Drosophila melanogaster Dmel\CG11892, GH09761p

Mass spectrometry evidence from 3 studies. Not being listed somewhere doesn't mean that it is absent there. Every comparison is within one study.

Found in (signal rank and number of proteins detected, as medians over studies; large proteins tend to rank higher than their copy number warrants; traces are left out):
- prepupa  no. 1500 of 6900 (1 study)
- larva  no. 2100 of 5100 (2 studies, 2000 to 2200)

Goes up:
- POLγ exonuclease-deficient mtDNA mutator vs tamas wild-type control [fat body of third instar Drosophila melanogaster larvae]: 2.3x (n=4)
- P. entomophila infection (6 h) vs uninfected [dissected guts of adult male Drosophila melanogaster]: 2.4x (n=5)